PTK7 (Protein tyrosine kinase 7 (inactive)), Equus caballus

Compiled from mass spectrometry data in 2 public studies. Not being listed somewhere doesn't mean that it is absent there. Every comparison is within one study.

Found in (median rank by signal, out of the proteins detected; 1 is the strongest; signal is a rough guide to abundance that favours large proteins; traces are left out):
- myofibroblasts  #240 of 3200 (1 study)
- superficial digital flexor tendon  #2900 of 4600 (1 study)

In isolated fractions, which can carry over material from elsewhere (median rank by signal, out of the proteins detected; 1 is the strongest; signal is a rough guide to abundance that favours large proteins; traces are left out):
- co-culture, culture medium  #74 of 600 (1 study)
- myofibroblasts, culture medium  #92 of 610 (1 study)